Caenorhabditis elegans F37A4.2 – Uncharacterized protein F37A4.2

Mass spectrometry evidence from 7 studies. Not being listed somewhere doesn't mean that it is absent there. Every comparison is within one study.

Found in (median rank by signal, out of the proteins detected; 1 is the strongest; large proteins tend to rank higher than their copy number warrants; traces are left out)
• whole organism — no. 2700 of 4400 (2 studies, 2400 to 3100)
• L4 larva — no. 3600 of 6000 (1 study)
• whole body — no. 3500 of 5300 (3 studies, 3200 to 3600)
• whole animal — no. 3700 of 5500 (2 studies, 3300 to 4200)